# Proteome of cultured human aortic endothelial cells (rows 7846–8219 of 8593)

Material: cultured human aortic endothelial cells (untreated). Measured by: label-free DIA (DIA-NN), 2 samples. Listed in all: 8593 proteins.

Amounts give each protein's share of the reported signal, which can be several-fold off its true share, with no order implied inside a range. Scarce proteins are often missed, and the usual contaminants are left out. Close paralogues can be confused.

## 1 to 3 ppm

| gene | name |
| --- | --- |
| A4GALT | Lactosylceramide 4-alpha-galactosyltransferase |
| ABHD17A | Alpha/beta hydrolase domain-containing protein 17A |
| ABTB3 | Ankyrin repeat- and BTB/POZ domain-containing protein 3 |
| ACBD7 | Acyl-CoA-binding domain-containing protein 7 |
| ADAMTS9 | A disintegrin and metalloproteinase with thrombospondin motifs 9 |
| ADAMTSL4 | ADAMTS-like protein 4 |
| ADCK1 | AarF domain-containing protein kinase 1 |
| ADCY3 | Adenylate cyclase type 3 |
| ADCY9 | Adenylate cyclase type 9 |
| AEBP1 | Adipocyte enhancer-binding protein 1 |
| AFMID | Kynurenine formamidase |
| AGAP1 | Arf-GAP with GTPase, ANK repeat and PH domain-containing protein 1 |
| AGGF1 | Angiogenic factor with G patch and FHA domains 1 |
| AJUBA | LIM domain-containing protein ajuba |
| ALDH1L2 | Mitochondrial 10-formyltetrahydrofolate dehydrogenase |
| ALDH5A1 | Succinate-semialdehyde dehydrogenase, mitochondrial |
| AMACR | Alpha-methylacyl-CoA racemase |
| AMD1 | S-adenosylmethionine decarboxylase proenzyme |
| AMPH | Amphiphysin |
| ANGEL2 | Protein angel homolog 2 |
| ANKRD10 | Ankyrin repeat domain-containing protein 10 |
| APLF | Aprataxin and PNK-like factor |
| APPBP2 | Amyloid protein-binding protein 2 |
| ARL4A | ADP-ribosylation factor-like protein 4A |
| ARMC7 | Armadillo repeat-containing protein 7 |
| ARRDC3 | Arrestin domain-containing protein 3 |
| ASXL1 | Polycomb group protein ASXL1 |
| ATAD2B | ATPase family AAA domain-containing protein 2B |
| ATP11B | Phospholipid-transporting ATPase IF |
| AZI2 | 5-azacytidine-induced protein 2 |
| B3GNT8 | UDP-GlcNAc:betaGal beta-1,3-N-acetylglucosaminyltransferase 8 |
| BARGIN/SH3BP1 | Bargin |
| BBC3 | Bcl-2-binding component 3, isoforms 1/2 |
| BICRA | BRD4-interacting chromatin-remodeling complex-associated protein |
| BLM | RecQ-like DNA helicase BLM |
| BLTP1 | Bridge-like lipid transfer protein family member 1 |
| BMP4 | Bone morphogenetic protein 4 |
| BRMS1 | Breast cancer metastasis-suppressor 1 |
| BRMS1L | Breast cancer metastasis-suppressor 1-like protein |
| BRWD1 | Bromodomain and WD repeat-containing protein 1 |
| BTBD1 | BTB/POZ domain-containing protein 1 |
| BTRC | F-box/WD repeat-containing protein 1A |
| C11orf96 | Uncharacterized protein C11orf96 |
| C1QTNF6 | Complement C1q tumor necrosis factor-related protein 6 |
| C2CD3 | C2 domain-containing protein 3 |
| C9orf72 | Guanine nucleotide exchange factor C9orf72 |
| CADM3 | Cell adhesion molecule 3 |
| CAMKMT | Calmodulin-lysine N-methyltransferase |
| CBX4 | E3 SUMO-protein ligase CBX4 |
| CCDC28A | Coiled-coil domain-containing protein 28A |
| CCNB2 | G2/mitotic-specific cyclin-B2 |
| CCNC | Cyclin-C |
| CCP110 | Centriolar coiled-coil protein of 110 kDa |
| CDCP1 | CUB domain-containing protein 1 |
| CDH6 | Cadherin-6 |
| CEBPB | CCAAT/enhancer-binding protein beta |
| CEND1 | Cell cycle exit and neuronal differentiation protein 1 |
| CENPH | Centromere protein H |
| CEP128 | Centrosomal protein of 128 kDa |
| CEP290 | Centrosomal protein of 290 kDa |
| CEP76 | Centrosomal protein of 76 kDa |
| CFAP157 | Cilia- and flagella-associated protein 157 |
| CLCN5 | H(+)/Cl(-) exchange transporter 5 |
| CNKSR3 | Connector enhancer of kinase suppressor of ras 3 |
| CNN1 | Calponin-1 |
| CNTROB | Centrobin |
| COQ10B | Coenzyme Q-binding protein COQ10 homolog B, mitochondrial |
| CPEB4 | Cytoplasmic polyadenylation element-binding protein 4 |
| CRACR2A | EF-hand calcium-binding domain-containing protein 4B |
| CRCP | DNA-directed RNA polymerase III subunit RPC9 |
| CSGALNACT1 | Chondroitin sulfate N-acetylgalactosaminyltransferase 1 |
| CWC25 | Pre-mRNA-splicing factor CWC25 homolog |
| CXCL16 | C-X-C motif chemokine 16 |
| DALRD3 | DALR anticodon-binding domain-containing protein 3 |
| DAPK2 | Death-associated protein kinase 2 |
| DDHD1 | Phospholipase DDHD1 |
| DEAF1 | Deformed epidermal autoregulatory factor 1 homolog |
| DEPP1 | Protein DEPP1 |
| DIP2C | Disco-interacting protein 2 homolog C |
| DMAC1 | Distal membrane-arm assembly complex protein 1 |
| DSTYK | Dual serine/threonine and tyrosine protein kinase |
| DTNA | Dystrobrevin alpha |
| DYNC1I1 | Cytoplasmic dynein 1 intermediate chain 1 |
| DYNC2I2 | Cytoplasmic dynein 2 intermediate chain 2 |
| DYNC2LI1 | Cytoplasmic dynein 2 light intermediate chain 1 |
| EAPP | E2F-associated phosphoprotein |
| ECHDC3 | Enoyl-CoA hydratase domain-containing protein 3, mitochondrial |
| ECM1 | Extracellular matrix protein 1 |
| EEIG1 | Early estrogen-induced gene 1 protein |
| EFNB3 | Ephrin-B3 |
| ELK1 | ETS domain-containing protein Elk-1 |
| EPC1 | Enhancer of polycomb homolog 1 |
| ERN1 | Serine/threonine-protein kinase/endoribonuclease IRE1 |
| ESRRA | Steroid hormone receptor ERR1 |
| FAM117A | Protein FAM117A |
| FAM117B | Protein FAM117B |
| FAM124A | Protein FAM124A |
| FAM219B | Protein FAM219B |
| FAM76A | Protein FAM76A |
| FBRS | Probable fibrosin-1 |
| FBXL7 | F-box/LRR-repeat protein 7 |
| FBXO2 | F-box only protein 2 |
| FCHO1 | F-BAR domain only protein 1 |
| FEZ1 | Fasciculation and elongation protein zeta-1 |
| FIZ1 | Flt3-interacting zinc finger protein 1 |
| FLRT3 | Leucine-rich repeat transmembrane protein FLRT3 |
| FRAS1 | Extracellular matrix organizing protein FRAS1 |
| FUT4 | Alpha-(1,3)-fucosyltransferase 4 |
| FYB1 | FYN-binding protein 1 |
| GBP7/GBP4 | Guanylate-binding protein 7 |
| GLB1L | Beta-galactosidase-1-like protein |
| GLCCI1 | Glucocorticoid-induced transcript 1 protein |
| GLDC | Glycine dehydrogenase (decarboxylating), mitochondrial |
| GNG2 | Guanine nucleotide-binding protein G(I)/G(S)/G(O) subunit gamma-2 |
| GON4L/YY1AP1 | GON-4-like protein |
| GPAM | Glycerol-3-phosphate acyltransferase 1, mitochondrial |
| GPATCH1 | G patch domain-containing protein 1 |
| GPBP1 | Vasculin |
| GPBP1L1 | Vasculin-like protein 1 |
| GZF1 | GDNF-inducible zinc finger protein 1 |
| HACE1 | E3 ubiquitin-protein ligase HACE1 |
| HAO2 | 2-Hydroxyacid oxidase 2 |
| HDAC10 | Polyamine deacetylase HDAC10 |
| HEXD | Hexosaminidase D |
| HMGXB3 | HMG domain-containing protein 3 |
| HMMR | Hyaluronan mediated motility receptor |
| HOMEZ | Homeobox and leucine zipper protein Homez |
| HOXA11 | Homeobox protein Hox-A11 |
| IFI44 | Interferon-induced protein 44 |
| IFT46 | Intraflagellar transport protein 46 homolog |
| IGF1 | Insulin-like growth factor 1 |
| IGFBP3 | Insulin-like growth factor-binding protein 3 |
| IKBKE | Inhibitor of nuclear factor kappa-B kinase subunit epsilon |
| ING1 | Inhibitor of growth protein 1 |
| INO80B | INO80 complex subunit B |
| INPP4B | Inositol polyphosphate 4-phosphatase type II |
| IRF6 | Interferon regulatory factor 6 |
| ITGA4 | Integrin alpha-4 |
| ITPRIPL2 | Inositol 1,4,5-trisphosphate receptor-interacting protein-like 2 |
| JAM2 | Junctional adhesion molecule B |
| KAT5 | Histone acetyltransferase KAT5 |
| KATNBL1 | KATNB1-like protein 1 |
| KCTD18 | BTB/POZ domain-containing protein KCTD18 |
| KCTD20 | BTB/POZ domain-containing protein KCTD20 |
| KDELR2 | ER lumen protein-retaining receptor 2 |
| KIAA0930 | Uncharacterized protein KIAA0930 |
| KIF7 | Kinesin-like protein KIF7 |
| KLF12 | Krueppel-like factor 12 |
| KLF13 | Krueppel-like factor 13 |
| KLF2 | Krueppel-like factor 2 |
| KLHL21 | Kelch-like protein 21 |
| KLHL24 | Kelch-like protein 24 |
| LARP6 | La-related protein 6 |
| LBH | Protein LBH |
| LCMT2 | tRNA wybutosine-synthesizing protein 4 |
| LCOR | Ligand-dependent corepressor |
| LCORL | Ligand-dependent nuclear receptor corepressor-like protein |
| LEPR | Leptin receptor |
| LHFPL6 | LHFPL tetraspan subfamily member 6 protein |
| LIN37 | Protein lin-37 homolog |
| LIPE | Hormone-sensitive lipase |
| LIPT1 | Lipoyl amidotransferase LIPT1, mitochondrial |
| LMBR1 | Limb region 1 protein homolog |
| LMBRD2 | G-protein coupled receptor-associated protein LMBRD2 |
| LMTK2 | Serine/threonine-protein kinase LMTK2 |
| LNX2 | Ligand of Numb protein X 2 |
| LRP6 | Low-density lipoprotein receptor-related protein 6 |
| LTO1 | Protein LTO1 homolog |
| LYSMD1 | LysM and putative peptidoglycan-binding domain-containing protein 1 |
| LYST | Lysosomal-trafficking regulator |
| MAML2 | Mastermind-like protein 2 |
| MAP3K1 | Mitogen-activated protein kinase kinase kinase 1 |
| MAPDA | N6-Methyl-AMP deaminase |
| MAPK8IP3 | C-Jun-amino-terminal kinase-interacting protein 3 |
| MARK4 | MAP/microtubule affinity-regulating kinase 4 |
| MAST2 | Microtubule-associated serine/threonine-protein kinase 2 |
| MAZ | Myc-associated zinc finger protein |
| MCUR1 | Mitochondrial calcium uniporter regulator 1 |
| MDFIC | MyoD family inhibitor domain-containing protein |
| MEST | Mesoderm-specific transcript homolog protein |
| MFHAS1 | Malignant fibrous histiocytoma-amplified sequence 1 |
| MINDY2 | Ubiquitin carboxyl-terminal hydrolase MINDY-2 |
| MKRN1 | E3 ubiquitin-protein ligase makorin-1 |
| MLLT6 | Protein AF-17 |
| MOCOS | Molybdenum cofactor sulfurase |
| MSL1 | Male-specific lethal 1 homolog |
| MTF2 | Metal-response element-binding transcription factor 2 |
| MTNAP1 | Mitochondrial nucleoid-associated protein 1 |
| MTRF1L | Peptide chain release factor 1-like, mitochondrial |
| MYH15 | Myosin-15 |
| N4BP2L2 | NEDD4-binding protein 2-like 2 |
| NABP1 | SOSS complex subunit B2 |
| NCF1B | Putative neutrophil cytosol factor 1B |
| NCOA2 | Nuclear receptor coactivator 2 |
| NDST2 | Bifunctional heparan sulfate N-deacetylase/N-sulfotransferase 2 |
| NFKBIL1 | NF-kappa-B inhibitor-like protein 1 |
| NIN | Ninein |
| NLGN2 | Neuroligin-2 |
| NLGN4Y | Neuroligin-4, Y-linked |
| NOCT | Nocturnin |
| NOSTRIN | Nostrin |
| NOTCH3 | Neurogenic locus notch homolog protein 3 |
| NOTCH4 | Neurogenic locus notch homolog protein 4 |
| NPAT | Protein NPAT |
| NPRL2 | GATOR1 complex protein NPRL2 |
| NR2F6 | Nuclear receptor subfamily 2 group F member 6 |
| NRG1 | Pro-neuregulin-1, membrane-bound isoform |
| NRK | Nik-related protein kinase |
| NSD1 | Histone-lysine N-methyltransferase, H3 lysine-36 specific |
| NTHL1 | Endonuclease III-like protein 1 |
| OAF | Out at first protein homolog |
| OFD1 | Centriole and centriolar satellite protein OFD1 |
| OGFOD2 | 2-oxoglutarate and iron-dependent oxygenase domain-containing protein 2 |
| OGFRL1 | Opioid growth factor receptor-like protein 1 |
| OMA1 | Metalloendopeptidase OMA1, mitochondrial |
| OPHN1 | Oligophrenin-1 |
| PAK1 | Serine/threonine-protein kinase PAK 1 |
| PARP16 | Protein mono-ADP-ribosyltransferase PARP16 |
| PASK | PAS domain-containing serine/threonine-protein kinase |
| PBX3 | Pre-B-cell leukemia transcription factor 3 |
| PCDHGA11 | Protocadherin gamma-A11 |
| PCDHGA4 | Protocadherin gamma-A4 |
| PCGF6 | Polycomb group RING finger protein 6 |
| PCLAF | PCNA-associated factor |
| PDE10A | cAMP and cAMP-inhibited cGMP 3',5'-cyclic phosphodiesterase 10A |
| PDE4A/PDE4B/PDE4D | 3',5'-cyclic-AMP phosphodiesterase 4A |
| PDE7B | 3',5'-cyclic-AMP phosphodiesterase 7B |
| PDGFD | Platelet-derived growth factor D |
| PELI1 | E3 ubiquitin-protein ligase pellino homolog 1 |
| PGK2 | Phosphoglycerate kinase 2 |
| PHF12 | PHD finger protein 12 |
| PIGQ | Phosphatidylinositol N-acetylglucosaminyltransferase subunit Q |
| PIK3R2 | Phosphatidylinositol 3-kinase regulatory subunit beta |
| PLEKHB2 | Pleckstrin homology domain-containing family B member 2 |
| PLEKHH3 | Pleckstrin homology domain-containing family H member 3 |
| PLEKHJ1 | Pleckstrin homology domain-containing family J member 1 |
| PMM1 | Phosphomannomutase 1 |
| PPP1R35 | Protein phosphatase 1 regulatory subunit 35 |
| PRND | Prion-like protein doppel |
| PROSER3 | Proline and serine-rich protein 3 |
| PROX1 | Prospero homeobox protein 1 |
| PRTFDC1 | Phosphoribosyltransferase domain-containing protein 1 |
| PTPRS | Receptor-type tyrosine-protein phosphatase S |
| PTS | 6-pyruvoyl tetrahydrobiopterin synthase |
| PTTG1 | Securin |
| PYROXD2 | Pyridine nucleotide-disulfide oxidoreductase domain-containing protein 2 |
| R3HCC1L | Coiled-coil domain-containing protein R3HCC1L |
| R3HDM2 | R3H domain-containing protein 2 |
| RAB3IL1 | Guanine nucleotide exchange factor for Rab-3A |
| RALGAPA1 | Ral GTPase-activating protein subunit alpha-1 |
| RAPGEF5 | Rap guanine nucleotide exchange factor 5 |
| RASA2 | Ras GTPase-activating protein 2 |
| RC3H2 | Roquin-2 |
| RCBTB1 | RCC1 and BTB domain-containing protein 1 |
| REEP6 | Receptor expression-enhancing protein 6 |
| REX1BD | Required for excision 1-B domain-containing protein |
| RFFL | E3 ubiquitin-protein ligase rififylin |
| RFXAP | Regulatory factor X-associated protein |
| RGMB | Repulsive guidance molecule B |
| RGS17 | Regulator of G-protein signaling 17 |
| RHOBTB3 | Rho-related BTB domain-containing protein 3 |
| RMI2 | RecQ-mediated genome instability protein 2 |
| RNF115 | E3 ubiquitin-protein ligase RNF115 |
| RNF130 | E3 ubiquitin-protein ligase RNF130 |
| RNF144B | E3 ubiquitin-protein ligase RNF144B |
| RNF216 | E3 ubiquitin-protein ligase RNF216 |
| RNPEPL1 | Aminopeptidase RNPEPL1 |
| RSBN1L | Lysine-specific demethylase RSBN1L |
| RTN1 | Reticulon-1 |
| RUSC2 | AP-4 complex accessory subunit RUSC2 |
| RWDD2B | RWD domain-containing protein 2B |
| SAPCD2 | Suppressor APC domain-containing protein 2 |
| SCAPER | S phase cyclin A-associated protein in the endoplasmic reticulum |
| SCLT1 | Sodium channel and clathrin linker 1 |
| SDC4 | Syndecan-4 |
| SDCCAG8 | Serologically defined colon cancer antigen 8 |
| SECISBP2 | Selenocysteine insertion sequence-binding protein 2 |
| SEMA3C | Semaphorin-3C |
| SENP5 | Sentrin-specific protease 5 |
| SENP7 | Sentrin-specific protease 7 |
| SENP8 | Sentrin-specific protease 8 |
| SERGEF | Secretion-regulating guanine nucleotide exchange factor |
| SESN3 | Sestrin-3 |
| SFXN5 | Sideroflexin-5 |
| SGMS1 | Phosphatidylcholine:ceramide cholinephosphotransferase 1 |
| SH3BP5L | SH3 domain-binding protein 5-like |
| SHROOM1 | Protein Shroom1 |
| SLC25A25 | Mitochondrial adenyl nucleotide antiporter SLC25A25 |
| SLC25A35 | Solute carrier family 25 member 35 |
| SLC35C2 | Solute carrier family 35 member C2 |
| SLC35E2B | Solute carrier family 35 member E2B |
| SLC37A1 | Glucose-6-phosphate exchanger SLC37A1 |
| SLITRK4 | SLIT and NTRK-like protein 4 |
| SMUG1 | Single-strand selective monofunctional uracil DNA glycosylase |
| SMYD4 | Protein-lysine N-methyltransferase SMYD4 |
| SNX16 | Sorting nexin-16 |
| SOS2 | Son of sevenless homolog 2 |
| SOX13 | Transcription factor SOX-13 |
| SPICE1 | Spindle and centriole-associated protein 1 |
| SPRING1 | SREBP regulating gene protein |
| ST3GAL4 | CMP-N-acetylneuraminate-beta-galactosamide-alpha-2,3-sialyltransferase 4 |
| STARD3 | StAR-related lipid transfer protein 3 |
| STK35 | Serine/threonine-protein kinase 35 |
| TAB3 | TGF-beta-activated kinase 1 and MAP3K7-binding protein 3 |
| TADA3 | Transcriptional adapter 3 |
| TAF1C | TATA box-binding protein-associated factor RNA polymerase I subunit C |
| TBC1D12 | TBC1 domain family member 12 |
| TBKBP1 | TANK-binding kinase 1-binding protein 1 |
| TCF7L1 | Transcription factor 7-like 1 |
| TCTN1 | Tectonic-1 |
| TGFBR3 | Transforming growth factor beta receptor type 3 |
| THAP4 | Peroxynitrite isomerase THAP4 |
| TIMP3 | Metalloproteinase inhibitor 3 |
| TLE2 | Transducin-like enhancer protein 2 |
| TMEM120B | Transmembrane protein 120B |
| TMEM131L | Transmembrane protein 131-like |
| TMEM135 | Transmembrane protein 135 |
| TMEM260 | Protein O-mannosyl-transferase TMEM260 |
| TNRC18 | Trinucleotide repeat-containing gene 18 protein |
| TOPBP1 | DNA topoisomerase 2-binding protein 1 |
| TOPORS | E3 ubiquitin-protein ligase Topors |
| TOX | Thymocyte selection-associated high mobility group box protein TOX |
| TPCN2 | Two pore channel protein 2 |
| TPRA1 | Transmembrane protein adipocyte-associated 1 |
| TRAF3IP1 | TRAF3-interacting protein 1 |
| TRAPPC14 | Trafficking protein particle complex subunit 14 |
| TRIM37 | E3 ubiquitin-protein ligase TRIM37 |
| TRIM68 | E3 ubiquitin-protein ligase TRIM68 |
| TRMT13 | tRNA:m(4)X modification enzyme TRM13 homolog |
| TRMT2B | tRNA (uracil-5-)-methyltransferase homolog B |
| TTC39C | Tetratricopeptide repeat protein 39C |
| TTC8 | Tetratricopeptide repeat protein 8 |
| TWNK | Twinkle mtDNA helicase |
| TXNDC16 | Thioredoxin domain-containing protein 16 |
| TXNRD3 | Thioredoxin reductase 3 |
| TYSND1 | Peroxisomal leader peptide-processing protease |
| TYW3 | tRNA wybutosine-synthesizing protein 3 homolog |
| UBL3 | Ubiquitin-like protein 3 |
| UBN2 | Ubinuclein-2 |
| UCK1 | Uridine-cytidine kinase 1 |
| USP18 | Ubl carboxyl-terminal hydrolase 18 |
| USP22 | Ubiquitin carboxyl-terminal hydrolase 22 |
| USP30 | Ubiquitin carboxyl-terminal hydrolase 30 |
| USP31 | Ubiquitin carboxyl-terminal hydrolase 31 |
| USP53 | Ubiquitin carboxyl-terminal hydrolase 53 |
| UVSSA | UV-stimulated scaffold protein A |
| WDR76 | WD repeat-containing protein 76 |
| WWOX | WW domain-containing oxidoreductase |
| YAE1 | Protein YAE1 homolog |
| ZBED6 | Zinc finger BED domain-containing protein 6 |
| ZBTB38 | Zinc finger and BTB domain-containing protein 38 |
| ZBTB9 | Zinc finger and BTB domain-containing protein 9 |
| ZKSCAN8 | Zinc finger protein with KRAB and SCAN domains 8 |
| ZMYM1 | Zinc finger MYM-type protein 1 |
| ZNF106 | Zinc finger protein 106 |
| ZNF131 | Zinc finger protein 131 |
| ZNF189 | Zinc finger protein 189 |
| ZNF276 | Zinc finger protein 276 |
| ZNF292 | Zinc finger protein 292 |
| ZNF358 | Zinc finger protein 358 |
| ZNF444 | Zinc finger protein 444 |
| ZNF526 | Zinc finger protein 526 |
| ZNF532 | Zinc finger protein 532 |
| ZNF608 | Zinc finger protein 608 |
| ZNF639 | Zinc finger protein 639 |
| ZNF646 | Zinc finger protein 646 |
| ZNF668 | Zinc finger protein 668 |
| ZNF771 | Zinc finger protein 771 |
| ZNF8 | Zinc finger protein 8 |
| ZNG1A | Zinc-regulated GTPase metalloprotein activator 1A |
| ZNHIT1 | Zinc finger HIT domain-containing protein 1 |
| ZRSR2P1/ZRSR2 | U2 small nuclear ribonucleoprotein auxiliary factor 35 kDa subunit-related protein 1 |
| ZSCAN18 | Zinc finger and SCAN domain-containing protein 18 |
| ZZZ3 | ZZ-type zinc finger-containing protein 3 |